# Leo1, RNA polymerase-associated protein LEO1 in Mus musculus [Q5XJE5]

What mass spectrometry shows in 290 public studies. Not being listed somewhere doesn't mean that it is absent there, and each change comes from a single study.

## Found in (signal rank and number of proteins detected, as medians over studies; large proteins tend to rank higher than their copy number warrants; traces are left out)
  Hepa 1-6 cells | #830 of 6100 (2 studies, 220 to 1400)
  MH22a cells | #1300 of 6300 (1 study)
  NIH-3T3 cells | #1400 of 6800 (3 studies, 1200 to 4000)
  KP-1 cells | #1100 of 3600 (1 study)
  orthotopic ovarian tumor | #570 of 930 (1 study)
  KPK cells | #1200 of 3700 (1 study)
  pancreatic epithelial cells | #1800 of 5400 (1 study)
  pancreatic cancer cells | #2100 of 7100 (1 study)
  lung adenocarcinoma cells | #1800 of 5500 (1 study)
  Paneth cells (Mus musculus with Salmonella enterica) | #1700 of 4600 (1 study)
  B cells | #1900 of 6000 (3 studies, 1200 to 2800)
  E0771 cells | #1900 of 6000 (1 study)
  Neuro-2a cells | #2100 of 7200 (2 studies, 1500 to 2700)
  activated splenocytes | #1800 of 5000 (1 study)
  head | #1900 of 5800 (1 study)
  hepatoma cells | #2400 of 8600 (1 study)
  Paneth cells | #1800 of 4600 (1 study)
  mammary tumor cells | #1400 of 2700 (1 study)
  spinal cord macrophages | #2500 of 8400 (1 study)
  spermatocytes | #2300 of 7000 (1 study)
  CGR8 cells | #2200 of 6000 (1 study)
  embryo | #2100 of 5700 (1 study)
  pluripotent stem cells | #2400 of 7000 (1 study)
  gastruloids | #2000 of 5000 (1 study)
  mIMCD-3 cells | #2000 of 5100 (2 studies, 1700 to 2400)
  Th2 cells | #2400 of 7200 (2 studies, 1900 to 2900)
  somites | #2500 of 7500 (1 study)
  blastocyst | #1900 of 4400 (3 studies, 1600 to 2500)
  anterior presomitic mesoderm | #2500 of 7500 (1 study)
  neuroblastoma tumor | #2600 of 8200 (2 studies, 2000 to 3200)
  embryonic stem cells | #2000 of 5000 (23 studies, middle half 1800 to 2300)
  posterior presomitic mesoderm | #2500 of 7400 (1 study)
  colon epithelium (Mus musculus with Citrobacter rodentium) | #2300 of 6300 (1 study)
  RAW264.7 cells | #2000 of 4500 (2 studies, 1100 to 2800)
  CD8+ T cells | #2500 of 6800 (10 studies, middle half 2100 to 2800)
  spinal cord stem cell cultures | #2100 of 4900 (1 study)
  BV-2 cells | #2400 of 6200 (3 studies, 1400 to 4300)
  spermatogonia | #2400 of 5900 (2 studies, 2300 to 2400)
  natural killer cells | #2100 of 4600 (1 study)
  blood progenitor cells | #2800 of 8300 (1 study)
  J774A.1 cells | #2400 of 5900 (1 study)
  mast cells | #2600 of 6600 (1 study)
  BMA3.1A7 cells | #2400 of 5500 (1 study)
  microglia | #2600 of 6300 (7 studies, 1300 to 4100)
  cortical thymic epithelial cells | #1800 of 2900 (1 study)
  bone marrow inflammatory monocytes | #2700 of 6700 (1 study)
  neocortex | #2400 of 5100 (1 study)
  immortalized bone marrow-derived macrophages | #2200 of 4400 (5 studies, 980 to 2800)
  embryo head | #2900 of 7400 (1 study)
  B16 cells | #2600 of 5600 (1 study)
  hepatocytes | #2800 of 6600 (3 studies, 1000 to 5000)
  CD4+ T cells | #2900 of 7100 (7 studies, 1800 to 3500)
  bone marrow pro/pre-B cells | #2300 of 4200 (1 study)
  neural retina | #2800 of 6200 (2 studies, 2700 to 2900)
  Ba/F3 cells | #2600 of 5300 (2 studies, 2500 to 2600)
  dorsal root ganglion | #3400 of 8800 (2 studies, 3300 to 3400)
  round spermatids | #2800 of 6100 (2 studies, 2200 to 3400)
  Pfa1 cells | #2300 of 4100 (1 study)
  LM3 cells | #2800 of 5800 (1 study)
  marginal zone B cells | #2500 of 4900 (1 study)
  splenic marginal zone B cells | #2600 of 4900 (1 study)
  heart | #2500 of 4900 (3 studies, 2500 to 4500)
  T cells | #2900 of 6100 (3 studies, 2400 to 3200)
  retina | #3000 of 6700 (4 studies, 2100 to 3900)
  cerebellum | #2900 of 6000 (5 studies, 1700 to 4300)
  IMG microglial cells | #3200 of 7700 (2 studies, 3000 to 3500)
  lymph node T cells | #3100 of 7000 (1 study)
  kidney medullary cells | #2400 of 4200 (1 study)
  muscle stem cells | #3000 of 6900 (1 study)
  colon | #3500 of 8800 (3 studies, 3400 to 4900)
  liver sinusoidal endothelial cells | #3000 of 6500 (1 study)
  embryonic fibroblasts | #3000 of 6500 (18 studies, middle half 2600 to 3600)
  blood myeloid cells | #2900 of 6000 (1 study)
  colon epithelial cells | #3100 of 6800 (3 studies, 2900 to 3300)
  neural stem cells | #2400 of 4000 (3 studies, 2100 to 2700)
  Th17 cells | #3000 of 6000 (1 study)
  forebrain | #3300 of 7600 (1 study)
  spleen B cells | #3000 of 5900 (2 studies, 2700 to 3200)
  γδT17 cells | #3000 of 6100 (1 study)
  spleen T cells | #2200 of 3300 (1 study)
  lineage-negative bone marrow cells | #2500 of 4000 (1 study)
  cardiac outflow tract | #3100 of 6200 (1 study)
  lung tumor | #2600 of 4400 (1 study)
  full-grown oocytes | #2300 of 3400 (1 study)
  cancer-associated fibroblasts | #2900 of 5500 (1 study)
  skin fibroblasts | #2900 of 5400 (1 study)
  naive CD4+ T cells | #2700 of 4500 (1 study)
  forebrain excitatory neurons | #2700 of 4700 (1 study)
  activated CD4+ T cells | #2700 of 4400 (1 study)
  LLC cells | #3000 of 5500 (1 study)
  primary myoblasts | #2900 of 5000 (2 studies, 2300 to 3500)
  Hoxb8 progenitor cells | #2800 of 4800 (1 study)
  naive CD8+ T cells | #2800 of 4700 (2 studies, 2000 to 3600)
  AML cells | #3100 of 5600 (1 study)
  embryonic cerebral cortex | #3000 of 5300 (1 study)
  ovary | #3400 of 6900 (2 studies, 3000 to 3800)
  preCFU-E bone marrow progenitors | #2800 of 4400 (1 study)
  kidney glomerulus | #3900 of 8800 (1 study)
  iKras PDAC cells | #3000 of 5100 (1 study)
  bEnd.3 cells | #3100 of 5300 (2 studies, 3000 to 3100)
  liver-recruited macrophages | #2900 of 4600 (1 study)
  testis | #3700 of 7800 (4 studies, 3500 to 4200)
  astrocytes | #3500 of 6800 (2 studies, 2800 to 4200)
  activated B cells | #3800 of 7800 (2 studies, 3000 to 4600)
  thymus | #3800 of 7900 (2 studies, 3500 to 4200)
  CLU177 cells | #2800 of 4100 (1 study)
  small intestine | #3400 of 6000 (2 studies, 3200 to 3500)
  skeletal muscle | #3500 of 6500 (3 studies, 2400 to 5700)
  intestine | #3900 of 7800 (2 studies, 3300 to 4500)
  cortical neurons (Mus musculus with West Nile virus) | #3000 of 4800 (1 study)
  cortical neurons | #3300 of 5800 (6 studies, 800 to 5300)
  B16-F10 cells | #3800 of 7400 (1 study)
  spleen | #4000 of 8100 (7 studies, 2700 to 4700)
  T-cell blasts | #2900 of 4100 (1 study)
  kidney | #3900 of 7500 (4 studies, 2400 to 4900)
  small cell lung cancer cells | #3400 of 5700 (1 study)
  immortalized macrophages | #3200 of 4900 (1 study)
  AML12 cells | #3400 of 5600 (2 studies, 2500 to 4300)
  C2C12 cells | #3900 of 7200 (1 study)
  liver | #3700 of 6400 (21 studies, middle half 3200 to 4500)
  splenic red pulp macrophages | #3700 of 6400 (1 study)
  podocytes | #4100 of 7400 (1 study)
  brain endothelial cells | #4100 of 7200 (1 study)
  pancreatic islets | #4500 of 8400 (3 studies, 3200 to 5100)
  femur | #3900 of 6200 (1 study)
  cytotoxic T cells | #4000 of 6600 (5 studies, 2300 to 4100)
  lung | #4200 of 7300 (8 studies, middle half 3500 to 4400)
  primary neurons | #4700 of 9200 (1 study)
  cerebral cortex | #4100 of 6800 (3 studies, 3500 to 4500)
  fibroblasts | #4000 of 6400 (2 studies, 3100 to 4900)
  cultured microglia | #4200 of 7000 (1 study)
  hippocampus | #4300 of 7500 (2 studies, 3700 to 5000)
  N9 microglia | #4000 of 6300 (1 study)
  brain | #4200 of 6800 (6 studies, 3300 to 6500)
  intestinal epithelial cells | #4400 of 7300 (1 study)
  bone marrow-derived macrophages | #4100 of 6500 (3 studies, 3400 to 4700)
  ML-1 cells | #4300 of 7000 (1 study)
  bone marrow | #4500 of 7600 (2 studies, 4400 to 4700)
  pelvis | #4100 of 6100 (1 study)
  NSC-34 cells | #4100 of 6300 (1 study)
  MIN6 cells | #4800 of 8300 (1 study)
  hippocampal neurons | #4800 of 8000 (1 study)
  hematopoietic progenitor cells | #4300 of 6600 (1 study)
  MutuDC cells | #4300 of 6400 (1 study)
  tenocytes | #4200 of 6200 (1 study)
  hypothalamus | #4500 of 6700 (4 studies, 3200 to 5000)
  striatum | #4900 of 7700 (2 studies, 3800 to 6000)
  brown adipose tissue | #4800 of 7000 (2 studies, 4200 to 5300)
  large intestine | #5000 of 7300 (1 study)
  thoracic aorta | #5300 of 7900 (1 study)
  visceral adipose tissue | #5700 of 8700 (1 study)
  subcutaneous adipose tissue | #5700 of 8700 (1 study)

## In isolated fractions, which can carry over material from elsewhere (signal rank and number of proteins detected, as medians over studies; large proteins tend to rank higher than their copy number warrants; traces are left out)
  brain, nucleus | #470 of 3100 (1 study)
  liver, nucleus | #480 of 2800 (1 study)
  brain, pericentric heterochromatin | #490 of 2800 (1 study)
  liver, pericentric heterochromatin | #490 of 2100 (1 study)
  pachytene/diplotene/diakinesis spermatocytes, chromatin | #580 of 2000 (1 study)
  embryonic stem cells, chromatin | #780 of 3200 (4 studies, 210 to 1000)
  embryonic stem cells, nucleus | #1200 of 6700 (1 study)
  C2C12 cells, nucleus | #1100 of 5800 (1 study)
  embryonic stem cells, nuclear extract | #1100 of 3800 (1 study)
  pluripotent stem cells, chromatin | #1600 of 5600 (1 study)
  kidney, nuclear extract | #2000 of 7200 (1 study)

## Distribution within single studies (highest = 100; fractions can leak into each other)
  blastocyst 100, morula 79, 4-cell embryo 73, 8-cell embryo 71, down to late 1-cell embryo 36
  paw skin 100, dorsal root ganglion 59, dorsal spinal cord 24
  fractions of neural stem cells: nucleus 100, cytosol 42, whole 40

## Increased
  blastocysts from C57BL/6J female x PWK/PhJ male mice, cultured in vitro from 8-cell embryos vs full-grown oocytes of C57BL/6J female mice; blastocyst vs full-grown oocyte: 4-fold (n=2)
  cultured mouse cells with mutant ZNG1 vs cultured mouse cells with wild-type ZNG1; ZNG1 mutant vs wild type, both with Beng50: 1.8-fold (n=4)
  mouse embryonic fibroblasts and early iPSC colonies during reprogramming with Yamanaka factors; day 3 vs day 0 of reprogramming, wild-type: 2.1-fold (n=3)
  mouse embryonic fibroblast (MEF) cells; osmotic stress (sucrose 450 mosm/L, 24 h) vs control medium, both Bpgm knockdown: 1.7-fold (n=5)
  sorted male germ cells from mouse testis; early pachytene vs zygotene spermatocytes: 1.7-fold (n=3)
  in vitro cultured undifferentiated spermatogonia from mouse testis; retinoic acid (36 h) vs untreated: 1.4-fold (n=3)
  testes of adult mice; Mov10l1 conditional knockout vs littermate control: 1.8-fold (n=5)

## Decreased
  primary B cells from mouse lymph nodes; activated vs naive: 2.3-fold (n=3)
  splenic CD23+ B cells from mice, purified and stimulated in vitro; TLR9 ligand added vs none, in wild-type B cells stimulated with anti-IgM and anti-CD40: 1.6-fold (n=4)
  splenic CD23+ B cells from mice, purified and stimulated in vitro; TLR9 ligand added vs none, in Rock1 knockout B cells stimulated with anti-IgM and anti-CD40: 1.6-fold (n=4)
  B cells purified from lymph nodes of adult C57BL/6 mice; anti-CD40 (40 h) vs naive: 1.7-fold (n=3)
  B cells purified from lymph nodes of adult C57BL/6 mice; anti-IgM (40 h) vs naive: 1.8-fold (n=3)
  brain of C57BL/6J mice; 4 weeks vs 1 week of age: 2.2-fold (n=9)
  neutrophils differentiated from mouse Hoxb8 cells for 4 days vs mouse Hoxb8 cell-derived progenitors, before differentiation; day 4 neutrophils vs day 0 progenitors, control cells: 1.7-fold (n=3)
  cultured primary mouse mast cells; IgE, IL-4 and IL-33 vs untreated: 1.6-fold (n=4)
  acutely isolated (CD11b MACS) microglia from mice; Cln3Δex7/8 homozygous vs control, at 12 months of age: 1.9-fold (n=4)
  primary hepatocytes isolated from liver of adult male C57BL/6NTac mice and 2D-cultured vs liver of adult male C57BL/6NTac mice; 24 h 2D culture of primary hepatocytes vs whole liver: 2-fold (n=8)
  sorted male germ cells from mouse testis; zygotene vs leptotene spermatocytes: 1.5-fold (n=3)

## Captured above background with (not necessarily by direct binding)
  BioID streptavidin pull-downs from cultured mouse cortical neurons; MECP2 BioID pull-down vs luciferase BioID control: 2.3-fold (n=3)
  microcystin-LR bead pull-downs from mouse embryonic fibroblasts; microcystin-LR beads vs empty beads, double knockout cells: 2.6-fold (n=3)
  ChIP pull-downs of crosslinked chromatin from mouse liver; TRF2 ChIP vs IgG ChIP: quantified only in TRF2 ChIP (n=4)

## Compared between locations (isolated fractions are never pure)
  Mus musculus; dorsal spinal cord vs dorsal root ganglia: 2.4-fold lower (n=6)
  Mus musculus; kidney vs brain: 1.6-fold higher (n=2)
  Mus musculus; liver vs brain: 1.5-fold higher (n=2)
  Mus musculus; liver vs brain: 1.3-fold lower (n=2)
  Mus musculus nuclear extract; lung vs liver, ZT7: 3.5-fold lower (n=3)
  mouse neural stem cells; nucleus vs whole cell input: 2.5-fold higher (n=4)
  mouse neural stem cells; nucleus vs cytosol: 2.3-fold higher (n=4)
  Mus musculus; outer nuclear layer vs photoreceptor segments, in control mice: 8.6-fold higher (n=6)

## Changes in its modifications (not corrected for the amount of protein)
  S10 phosphorylation (Q5XJE5): mouse embryonic stem cells (E14TG2a) differentiated towards epiblast-like cells; 72 h of epiblast-like cell induction vs untreated: 2.3-fold lower (n=4)
  S135 phosphorylation (Q5XJE5): hippocampus of adult male C57BL/6N mice; pilocarpine-induced status epilepticus vs mock treatment, both 4 h after, diazepam given to both: 1.5-fold higher (n=4)
  S14 phosphorylation (Q5XJE5): mouse NIH3T3 cell clones stably expressing human Erk1; day 3 vs day 1 after plating, Erk1 R84H: 5-fold higher (n=3)
  S151 and/or S154 phosphorylation (Q5XJE5): mouse 3T3-L1 adipocytes differentiated in culture; chronic insulin vs untreated, both insulin-stimulated: 1.9-fold higher (n=4)
  S154 phosphorylation (Q5XJE5): hippocampus of adult male C57BL/6N mice; pilocarpine-induced status epilepticus vs mock treatment, both 24 h after, diazepam given to both: 1.4-fold higher (n=4)
  S162 phosphorylation (Q5XJE5): ULK1/ULK2 double knockout mouse embryonic fibroblasts; HBSS starvation (1 h) vs fed DMEM, in ULK1-re-expressing cells: 1.6-fold lower (n=5)
  S171 phosphorylation (Q5XJE5): mouse 3T3-L1 adipocytes differentiated in culture; dexamethasone vs untreated, both unstimulated: 2.1-fold higher (n=4)
  S179 phosphorylation (Q5XJE5): mouse Ba/F3 pro-B cells expressing JAK2; JAK2 V617F vs wild-type JAK2, both untreated: 1.9-fold lower (n=4)
  S198 phosphorylation (Q5XJE5): mouse 3T3-L1 adipocytes differentiated in culture; dexamethasone vs untreated, both insulin-stimulated: 1.6-fold higher (n=4)
  S198 phosphorylation (Q5XJE5): mouse Ba/F3 pro-B cells expressing JAK2; JAK2 V617F vs wild-type JAK2, both untreated: 2-fold higher (n=4)
  S198 phosphorylation (Q5XJE5): mouse Ba/F3 pro-B cells expressing JAK2 V617F; Ybx1 shRNA knockdown vs non-targeting shRNA: 2-fold higher (n=4)
  S206 phosphorylation (Q5XJE5): mouse 3T3-L1 adipocytes differentiated in culture; dexamethasone vs untreated, both insulin-stimulated: 1.6-fold higher (n=4)
  S206 phosphorylation (Q5XJE5): mouse Ba/F3 pro-B cells expressing JAK2; JAK2 V617F vs wild-type JAK2, both untreated: 1.8-fold higher (n=4)
  S206 phosphorylation (Q5XJE5): mouse Ba/F3 pro-B cells expressing JAK2 V617F; Ybx1 shRNA knockdown vs non-targeting shRNA: 1.7-fold higher (n=4)
  S213 phosphorylation (Q5XJE5): mouse Ba/F3 pro-B cells expressing JAK2; EPO vs untreated, wild-type JAK2: quantified only in WT untreated (n=4)
  S230 phosphorylation (Q5XJE5): mouse Ba/F3 pro-B cells expressing JAK2; JAK2 V617F vs wild-type JAK2, both untreated: quantified only in WT untreated (n=4)
  S230 and/or S239 phosphorylation (Q5XJE5): mouse 3T3-L1 adipocytes differentiated in culture; chronic insulin vs untreated, both insulin-stimulated: 1.8-fold higher (n=4)
  S247 and/or S255 phosphorylation (Q5XJE5): mouse 3T3-L1 adipocytes differentiated in culture; dexamethasone vs untreated, both insulin-stimulated: 1.8-fold higher (n=4)
  S247 and/or S255 phosphorylation (Q5XJE5): mouse 3T3-L1 adipocytes differentiated in culture; antimycin A vs untreated, both insulin-stimulated: 1.7-fold higher (n=4)
  S278 phosphorylation (Q5XJE5): mouse Ba/F3 pro-B cells expressing JAK2; EPO vs untreated, wild-type JAK2: 3.8-fold higher (n=4)
  S278 phosphorylation (Q5XJE5): mouse Ba/F3 pro-B cells expressing JAK2; ruxolitinib and EPO vs EPO alone, wild-type JAK2: 2.5-fold lower (n=4)
  S278 phosphorylation (Q5XJE5): mouse Ba/F3 pro-B cells expressing JAK2 V617F; Ybx1 shRNA knockdown vs non-targeting shRNA: 1.7-fold higher (n=4)
  S278 phosphorylation (Q5XJE5): quiescent primary lung fibroblasts from mice, grown to confluence in culture; 32 °C vs 37 °C, both in 350 mOsm/l medium: 1.9-fold higher (n=2)
  S278 phosphorylation (Q5XJE5): mouse NIH3T3 cell clones stably expressing human Erk1; day 3 vs day 1 after plating, Erk1 R84H: 3.9-fold higher (n=3)
  S278 phosphorylation (Q5XJE5): mouse NIH3T3 cell clones stably expressing human Erk1; BVD-523 vs no inhibitor, Erk1 R84S, day 3: 2.5-fold higher (n=3)
  S280 phosphorylation (Q5XJE5): mouse Ba/F3 pro-B cells expressing JAK2; EPO vs untreated, wild-type JAK2: 3.6-fold higher (n=4)
  S280 phosphorylation (Q5XJE5): mouse Ba/F3 pro-B cells expressing JAK2; ruxolitinib and EPO vs EPO alone, wild-type JAK2: 2.3-fold lower (n=4)
  S280 phosphorylation (Q5XJE5): mouse Ba/F3 pro-B cells expressing JAK2 V617F; Ybx1 shRNA knockdown vs non-targeting shRNA: 1.5-fold higher (n=4)
  S280 phosphorylation (Q5XJE5): mouse embryonic stem cells grown in SILAC medium; etoposide (0.5 µM, 4 h) vs untreated: 1.9-fold higher (n=2)
  S280 phosphorylation (Q5XJE5): mouse NIH3T3 cell clones stably expressing human Erk1; day 3 vs day 1 after plating, Erk1 R84H: 4.4-fold higher (n=3)
  S280 phosphorylation (Q5XJE5): mouse NIH3T3 cell clones stably expressing human Erk1; day 3 vs day 1 after plating, Erk1 R84S: 2.3-fold higher (n=3)
  S280 phosphorylation (Q5XJE5): mouse NIH3T3 cell clones stably expressing human Erk1; BVD-523 vs no inhibitor, Erk1 R84S, day 3: 2.2-fold higher (n=3)
  S295 phosphorylation (Q5XJE5): mouse Ba/F3 pro-B cells expressing JAK2 V617F; Ybx1 shRNA knockdown vs non-targeting shRNA: quantified only in shNT control (n=4)
  S301 phosphorylation (Q5XJE5): mouse NIH3T3 cell clones stably expressing human Erk1; BVD-523 vs no inhibitor, Erk1 R84S, day 3: 5.7-fold higher (n=3)
  S608 phosphorylation (Q5XJE5): mouse 3T3-L1 adipocytes differentiated in culture; insulin (100 nM, 10 min) vs no insulin, in control cells: quantified only in control insulin (n=6)
  S611 phosphorylation (Q5XJE5): mouse NIH3T3 cell clones stably expressing human Erk1; BVD-523 vs no inhibitor, Erk1 R84S, day 3: 2.9-fold higher (n=3)
  S631 phosphorylation (Q5XJE5): mouse 3T3-L1 adipocytes differentiated in culture; chronic insulin vs untreated, both insulin-stimulated: 1.9-fold higher (n=4)
  S631 phosphorylation (Q5XJE5): mouse Ba/F3 pro-B cells expressing JAK2; JAK2 V617F vs wild-type JAK2, both untreated: 2.1-fold lower (n=4)
  S631 phosphorylation (Q5XJE5): mouse Ba/F3 pro-B cells expressing JAK2; EPO vs untreated, wild-type JAK2: 3.7-fold lower (n=4)
  S631 phosphorylation (Q5XJE5): mouse Ba/F3 pro-B cells expressing JAK2 V617F; MEK inhibitor vs DMSO: 1.6-fold higher (n=4)
  S659 phosphorylation (Q5XJE5): mouse 3T3-L1 adipocytes differentiated in culture; chronic insulin vs untreated, both insulin-stimulated: 1.6-fold higher (n=4)
  S659 phosphorylation (Q5XJE5): mouse Ba/F3 pro-B cells expressing JAK2; EPO vs untreated, wild-type JAK2: 1.5-fold higher (n=4)
  S66 phosphorylation (Q5XJE5): mouse 3T3-L1 adipocytes differentiated in culture; chronic insulin vs untreated, both insulin-stimulated: 2.5-fold higher (n=4)
  S66 phosphorylation (Q5XJE5): mouse NMuMG mammary epithelial cells stably expressing the indicated construct; Fgfr2 lacking exon 18 vs full-length Fgfr2: 1.6-fold higher (n=4)
  T189 phosphorylation (Q5XJE5): mouse Ba/F3 pro-B cells expressing JAK2; JAK2 V617F vs wild-type JAK2, both untreated: 4.6-fold lower (n=4)
  T189 phosphorylation (Q5XJE5): mouse Ba/F3 pro-B cells expressing JAK2; EPO vs untreated, wild-type JAK2: 2.3-fold lower (n=4)